**Danio rerio ppp2r1b – Protein phosphatase 2 (Formerly 2A), regulatory subunit A, beta isoform**

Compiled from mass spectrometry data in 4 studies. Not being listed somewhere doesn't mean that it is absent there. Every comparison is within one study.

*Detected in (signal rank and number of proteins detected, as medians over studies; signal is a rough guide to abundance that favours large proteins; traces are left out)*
* larva	no. 490 of 3700 (2 studies, 290 to 690)
* larval trunk	no. 760 of 5700 (1 study)
* embryo	no. 1100 of 7700 (1 study)